Title: Neddylation inhibitor MLN4924 versus vehicle in human HEK293T cells in complete medium (rows 1–253 of 761)

HEK293T cells in cysteine-containing defined medium were treated for 24 h with MLN4924 (pevonedistat) or DMSO. MLN4924 inhibits the NEDD8-activating enzyme. Without neddylation, cullin-RING ubiquitin ligases cannot be activated, and their substrates accumulate.

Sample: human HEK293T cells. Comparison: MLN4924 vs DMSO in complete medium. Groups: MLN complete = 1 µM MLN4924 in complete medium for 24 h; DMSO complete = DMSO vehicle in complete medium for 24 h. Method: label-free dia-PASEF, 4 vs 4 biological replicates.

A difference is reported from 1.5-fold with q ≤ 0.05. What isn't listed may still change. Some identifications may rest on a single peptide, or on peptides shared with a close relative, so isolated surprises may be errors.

Of 6186 proteins compared, 483 were higher and 278 lower in “MLN complete” than in “DMSO complete”.

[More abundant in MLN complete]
CDC25A (M-phase inducer phosphatase 1): 9.9×; MRFAP1 (MORF4 family-associated protein 1): 9.4×; MRFAP1L1 (MORF4 family-associated protein 1-like 1): 8.7×; KIF20A (Kinesin-like protein KIF20A): 8.6×; CDT1 (DNA replication factor Cdt1): 7.7×; CDKN1B (Cyclin-dependent kinase inhibitor 1B): 7.2×; CTNNB1 (Catenin beta-1): 7.1×; KCTD20 (BTB/POZ domain-containing protein KCTD20): 6.9×; FBXO28 (F-box only protein 28): 6.6×; ZNF394 (Zinc finger protein 394): 6.2×; CDKN1A (Cyclin-dependent kinase inhibitor 1): 6.1×; DCAF15 (DDB1- and CUL4-associated factor 15): 6.1×; EID1 (EP300-interacting inhibitor of differentiation 1): 5.9×; NUSAP1 (Nucleolar and spindle-associated protein 1): 5.3×.
TROAP (Tastin): 5.2×; CRY1 (Cryptochrome-1): 5.1×; WWTR1 (WW domain-containing transcription regulator protein 1): 5.1×; CDKN2D (Cyclin-dependent kinase 4 inhibitor D): 5.1×; FIRRM (FIGNL1-interacting regulator of recombination and mitosis): 5.1×; CDKN1C (Cyclin-dependent kinase inhibitor 1C): 5×; SELENOS (Selenoprotein S): 4.9×; PLK1 (Serine/threonine-protein kinase PLK1): 4.9×; HSBP1 (Heat shock factor-binding protein 1): 4.9×; RNF187 (E3 ubiquitin-protein ligase RNF187): 4.7×; MORF4L1 (Mortality factor 4-like protein 1): 4.6×; SHKBP1 (SH3KBP1-binding protein 1): 4.4×; CDC6 (Cell division control protein 6 homolog): 4.3×; BTBD10 (BTB/POZ domain-containing protein 10): 4.3×.
KCTD5 (BTB/POZ domain-containing protein KCTD5): 4.2×; POLGARF (POLG alternative reading frame): 4.1×; ZER1 (Protein zer-1 homolog): 4×; ETNK1 (Ethanolamine kinase 1): 4×; MAFG (Transcription factor MafG): 3.9×; CDCA3 (Cell division cycle-associated protein 3): 3.9×; MORF4L2 (Mortality factor 4-like protein 2): 3.9×; CCDC89 (Coiled-coil domain-containing protein 89): 3.7×; CRY2 (Cryptochrome-2): 3.6×; SRXN1 (Sulfiredoxin-1): 3.6×; AURKA (Aurora kinase A): 3.6×; TRIM44 (Tripartite motif-containing protein 44): 3.6×; MAFF (Transcription factor MafF): 3.5×; GCLM (Glutamate--cysteine ligase regulatory subunit): 3.4×.
TPRN (Taperin): 3.4×; BAHD1 (Bromo adjacent homology domain-containing 1 protein): 3.4×; POLD4 (DNA polymerase delta subunit 4): 3.3×; HMOX1 (Heme oxygenase 1): 3.3×; PSRC1 (Proline/serine-rich coiled-coil protein 1): 3.3×; LRRC41 (Leucine-rich repeat-containing protein 41): 3.3×; PPARGC1B (Peroxisome proliferator-activated receptor gamma coactivator 1-beta): 3.3×; BTRC (F-box/WD repeat-containing protein 1A): 3.3×; DDX24 (ATP-dependent RNA helicase DDX24): 3.3×; BRK1 (Protein BRICK1): 3.3×; CDC20 (Cell division cycle protein 20 homolog): 3.3×; BNIP3L (BCL2/adenovirus E1B 19 kDa protein-interacting protein 3-like): 3.3×; AURKB (Aurora kinase B): 3.3×; PCMTD2 (Protein-L-isoaspartate O-methyltransferase domain-containing protein 2): 3.2×.
KIF22 (Kinesin-like protein KIF22): 3.2×; CCDC120 (Coiled-coil domain-containing protein 120): 3.1×; KRAS (GTPase KRas): 3.1×; MAPKBP1 (Mitogen-activated protein kinase-binding protein 1): 3.1×; INCENP (Inner centromere protein): 3×; ANLN (Anillin): 3×; AMBRA1 (Activating molecule in BECN1-regulated autophagy protein 1): 3×; FBXO11 (F-box only protein 11): 3×; TSPYL1 (Testis-specific Y-encoded-like protein 1): 3×; ARLN (Sarcoplasmic/endoplasmic reticulum calcium ATPase regulator ARLN): 3×; TCEAL8 (Transcription elongation factor A protein-like 8): 3×; GNG5 (Guanine nucleotide-binding protein G(I)/G(S)/G(O) subunit gamma-5): 3×; RASEF (Ras and EF-hand domain-containing protein): 3×; AJUBA (LIM domain-containing protein ajuba): 3×.
DONSON (Protein downstream neighbor of Son): 3×; RRM2 (Ribonucleoside-diphosphate reductase subunit M2): 3×; TFE3 (Transcription factor E3): 3×; UHRF1 (E3 ubiquitin-protein ligase UHRF1): 2.9×; RBM19 (Probable RNA-binding protein 19): 2.9×; ORC6 (Origin recognition complex subunit 6): 2.9×; CDCA8 (Borealin): 2.9×; POLR1F (DNA-directed RNA polymerase I subunit RPA43): 2.9×; PPP1R15B (Protein phosphatase 1 regulatory subunit 15B): 2.9×; BACH1 (Transcription regulator protein BACH1): 2.9×; UBE2C (Ubiquitin-conjugating enzyme E2 C): 2.8×; EMC4 (ER membrane protein complex subunit 4): 2.8×; CCNB1 (G2/mitotic-specific cyclin-B1): 2.8×; KDM7A (Lysine-specific demethylase 7A): 2.8×.
UFD1 (Ubiquitin recognition factor in ER-associated degradation protein 1): 2.8×; RBBP8 (DNA endonuclease RBBP8): 2.8×; FYTTD1 (UAP56-interacting factor): 2.8×; CLSPN (Claspin): 2.8×; GNG10 (Guanine nucleotide-binding protein G(I)/G(S)/G(O) subunit gamma-10): 2.8×; SAP30L (Histone deacetylase complex subunit SAP30L): 2.8×; FBXO38 (F-box only protein 38): 2.7×; VDAC1 (Non-selective voltage-gated ion channel VDAC1): 2.7×; CENPF (Centromere protein F): 2.7×; ZFAND2A (AN1-type zinc finger protein 2A): 2.7×; GTSE1 (G2 and S phase-expressed protein 1): 2.7×; DLGAP5 (Disks large-associated protein 5): 2.7×; VDAC2 (Non-selective voltage-gated ion channel VDAC2): 2.7×; KIFC1 (Kinesin-like protein KIFC1): 2.7×.
STIL (SCL-interrupting locus protein): 2.7×; SOAT1 (Sterol O-acyltransferase 1): 2.7×; PER1 (Period circadian protein homolog 1): 2.7×; TMEM209 (Transmembrane protein 209): 2.7×; ECT2 (Protein ECT2): 2.7×; ZNF395 (Zinc finger protein 395): 2.7×; KLF5 (Krueppel-like factor 5): 2.7×; DTL (Denticleless protein homolog): 2.7×; SHCBP1 (SHC SH2 domain-binding protein 1): 2.6×; DLG5 (Disks large homolog 5): 2.6×; ZBTB43 (Zinc finger and BTB domain-containing protein 43): 2.6×; TPX2 (Targeting protein for Xklp2): 2.6×; USP37 (Ubiquitin carboxyl-terminal hydrolase 37): 2.6×; FZR1 (Fizzy-related protein homolog): 2.6×.
E2F3 (Transcription factor E2F3): 2.6×; C5orf22 (UPF0489 protein C5orf22): 2.5×; EFHD1 (EF-hand domain-containing protein D1): 2.5×; SREBF2 (Sterol regulatory element-binding protein 2): 2.5×; CIB1 (Calcium and integrin-binding protein 1): 2.5×; BCL2L12 (Bcl-2-like protein 12): 2.5×; SPRYD7 (SPRY domain-containing protein 7): 2.5×; ASH1L (Histone-lysine N-methyltransferase ASH1L): 2.5×; TACC3 (Transforming acidic coiled-coil-containing protein 3): 2.5×.

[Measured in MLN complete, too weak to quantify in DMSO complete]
BEX2 (Protein BEX2): 4/4 replicates; EID2 (EP300-interacting inhibitor of differentiation 2): 4/4 replicates; HIF1A (Hypoxia-inducible factor 1-alpha): 4/4 replicates; TUT1 (Speckle targeted PIP5K1A-regulated poly(A) polymerase): 4/4 replicates; CREBRF (CREB3 regulatory factor): 4/4 replicates; DKK1 (Dickkopf-related protein 1): 4/4 replicates; NRIP3 (Nuclear receptor-interacting protein 3): 4/4 replicates.

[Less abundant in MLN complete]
AMOT (Angiomotin): 6.2×; TMEM167A (Protein kish-A): 4.2×; CALY (Neuron-specific vesicular protein calcyon): 3.5×; SDHAF4 (Succinate dehydrogenase assembly factor 4, mitochondrial): 3.4×; AGRN (Agrin): 3.4×; POU3F2 (POU domain, class 3, transcription factor 2): 3.3×; COPS9 (COP9 signalosome complex subunit 9): 3.1×; NNT (NAD(P) transhydrogenase, mitochondrial): 3.1×; AHNAK2 (Protein AHNAK2): 3×; IGFBP2 (Insulin-like growth factor-binding protein 2): 3×; SSBP4 (Single-stranded DNA-binding protein 4): 3×; MSRB2 (Methionine-R-sulfoxide reductase B2, mitochondrial): 2.9×; FZD6 (Frizzled-6): 2.9×; MT1X (Metallothionein-1X): 2.8×; XBP1 (X-box-binding protein 1): 2.7×; AFG3L2 (Mitochondrial inner membrane m-AAA protease component AFG3L2): 2.7×; ATF6B (Cyclic AMP-dependent transcription factor ATF-6 beta): 2.6×; PTPRK (Receptor-type tyrosine-protein phosphatase kappa): 2.6×; DYNC2LI1 (Cytoplasmic dynein 2 light intermediate chain 1): 2.6×.
PAX2 (Paired box protein Pax-2): 2.5×; SSBP3 (Single-stranded DNA-binding protein 3): 2.4×; OXLD1 (Oxidoreductase-like domain-containing protein 1): 2.4×; PYCR1 (Pyrroline-5-carboxylate reductase 1, mitochondrial): 2.4×; FOXP2 (Forkhead box protein P2): 2.4×; TGFBR1 (TGF-beta receptor type-1): 2.4×; GPR50 (Melatonin-related receptor): 2.3×; MRC2 (C-type mannose receptor 2): 2.3×; STMN3 (Stathmin-3): 2.3×; C11orf96 (Uncharacterized protein C11orf96): 2.3×; SELENOO (Protein adenylyltransferase SelO, mitochondrial): 2.3×; CD320 (CD320 antigen): 2.3×; ZNF771 (Zinc finger protein 771): 2.3×; SDHAF3 (Succinate dehydrogenase assembly factor 3, mitochondrial): 2.3×; CHCHD5 (Coiled-coil-helix-coiled-coil-helix domain-containing protein 5): 2.2×; ECI1 (Enoyl-CoA delta isomerase 1, mitochondrial): 2.2×; MDK (Midkine): 2.2×; PVALB (Parvalbumin alpha): 2.2×; IRS2 (Insulin receptor substrate 2): 2.2×.
ITGA4 (Integrin alpha-4): 2.2×; LIAT1 (Protein LIAT1): 2.2×; HELQ (Helicase POLQ-like): 2.2×; MTHFD1L (Monofunctional C1-tetrahydrofolate synthase, mitochondrial): 2.1×; FUOM (Fucose mutarotase): 2.1×; NRCAM (Neuronal cell adhesion molecule): 2.1×; CITED1 (Cbp/p300-interacting transactivator 1): 2.1×; MBNL3 (Muscleblind-like protein 3): 2.1×; UQCC3 (Ubiquinol-cytochrome-c reductase complex assembly factor 3): 2.1×; NDUFA3 (NADH dehydrogenase [ubiquinone] 1 alpha subcomplex subunit 3): 2.1×; DMTN (Dematin): 2.1×; DAP (Death-associated protein 1): 2.1×; NR3C2 (Mineralocorticoid receptor): 2.1×; KIAA1217 (Sickle tail protein homolog): 2.1×; KLRG2 (Killer cell lectin-like receptor subfamily G member 2): 2.1×; GLCCI1 (Glucocorticoid-induced transcript 1 protein): 2.1×; APP (Amyloid-beta precursor protein): 2.1×; TNFRSF10B (Tumor necrosis factor receptor superfamily member 10B): 2.1×; ZBED3 (Zinc finger BED domain-containing protein 3): 2.1×.
LYRM7 (Complex III assembly factor LYRM7): 2×; COX17 (Cytochrome c oxidase copper chaperone): 2×; CARMIL2 (Capping protein, Arp2/3 and myosin-I linker protein 2): 2×; TRIAP1 (TP53-regulated inhibitor of apoptosis 1): 2×; LBH (Protein LBH): 2×; CLPP (ATP-dependent Clp protease proteolytic subunit, mitochondrial): 2×; APLF (Aprataxin and PNK-like factor): 2×; EEF2K (Eukaryotic elongation factor 2 kinase): 2×; DMD (Dystrophin): 2×; PCIF1 (mRNA (2'-O-methyladenosine-N(6)-)-methyltransferase): 2×; SNTB1 (Beta-1-syntrophin): 2×; SPARC (SPARC): 2×; CPLX1 (Complexin-1): 2×; AMOTL1 (Angiomotin-like protein 1): 2×; MDFIC (MyoD family inhibitor domain-containing protein): 2×; SELENBP1 (Methanethiol oxidase): 1.9×; OBI1 (ORC ubiquitin ligase 1): 1.9×; GOLM1 (Golgi membrane protein 1): 1.9×; RDH13 (Retinol dehydrogenase 13): 1.9×.
CSPG5 (Chondroitin sulfate proteoglycan 5): 1.9×; DDR2 (Discoidin domain-containing receptor 2): 1.9×; VLDLR (Very low-density lipoprotein receptor): 1.9×; CADM1 (Cell adhesion molecule 1): 1.9×; PAG1 (Phosphoprotein associated with glycosphingolipid-enriched microdomains 1): 1.9×; ZNF589 (Zinc finger protein 589): 1.9×; CHCHD10 (Coiled-coil-helix-coiled-coil-helix domain-containing protein 10, mitochondrial): 1.9×; RLIG1 (RNA ligase 1): 1.9×; PCSK1N (ProSAAS): 1.9×; ZNF524 (Zinc finger protein 524): 1.9×; ZC3H6 (Zinc finger CCCH domain-containing protein 6): 1.9×; FAM135A (Protein FAM135A): 1.9×; ZNF580 (Zinc finger protein 580): 1.9×; PABIR1 (PPP2R1A-PPP2R2A-interacting phosphatase regulator 1): 1.9×; ZFP90 (Zinc finger protein 90 homolog): 1.9×; TMEM192 (Transmembrane protein 192): 1.9×; SDHAF2 (Succinate dehydrogenase assembly factor 2, mitochondrial): 1.9×; TSC22D3 (TSC22 domain family protein 3): 1.8×; NDUFV3 (NADH dehydrogenase [ubiquinone] flavoprotein 3, mitochondrial): 1.8×.
METTL26 (Methyltransferase-like 26): 1.8×; IRF2BP2 (Interferon regulatory factor 2-binding protein 2): 1.8×; CMC1 (COX assembly mitochondrial protein homolog): 1.8×; ZFAND5 (AN1-type zinc finger protein 5): 1.8×; COLEC12 (Collectin-12): 1.8×; MRPL42 (Large ribosomal subunit protein mL42): 1.8×; CHCHD7 (Coiled-coil-helix-coiled-coil-helix domain-containing protein 7): 1.8×; ZNF76 (Zinc finger protein 76): 1.8×; PPP1R14C (Protein phosphatase 1 regulatory subunit 14C): 1.8×; NACA4P (Putative nascent polypeptide-associated complex subunit alpha-like protein): 1.8×; PAIP2B (Polyadenylate-binding protein-interacting protein 2B): 1.8×; MRPS18A (Large ribosomal subunit protein mL66): 1.8×; PKIB (cAMP-dependent protein kinase inhibitor beta): 1.8×; NAV1 (Neuron navigator 1): 1.8×; COA5 (Cytochrome c oxidase assembly factor 5): 1.8×; PTCD3 (Small ribosomal subunit protein mS39): 1.8×; CCNT2 (Cyclin-T2): 1.8×; MRPL50 (Large ribosomal subunit protein mL50): 1.8×; ATP5F1A (ATP synthase F(1) complex subunit alpha, mitochondrial): 1.8×.
ELOF1 (Transcription elongation factor 1 homolog): 1.8×; FAM53B (Protein FAM53B): 1.7×; PPDPF (Pancreatic progenitor cell differentiation and proliferation factor): 1.7×; SOX2 (Transcription factor SOX-2): 1.7×; MID1IP1 (Mid1-interacting protein 1): 1.7×; ZNF608 (Zinc finger protein 608): 1.7×.

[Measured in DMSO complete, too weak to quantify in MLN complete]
TMSB15A/TMSB15B/TMSB15C (Thymosin beta-15A): 4/4 replicates; DDIT3 (DNA damage-inducible transcript 3 protein): 4/4 replicates; PKNOX2 (Homeobox protein PKNOX2): 4/4 replicates; SDC1 (Syndecan-1): 4/4 replicates; KRBOX4 (KRAB domain-containing protein 4): 4/4 replicates.

Well-known cullin-RING substrates build up, including CDT1, CDC25A, beta-catenin and the CDK inhibitors CDKN1A, CDKN1B and CDKN1C; HIF1A is detected only with the drug. Several substrate receptors that normally degrade themselves also accumulate, such as KCTD5, FBXO28 and DCAF15.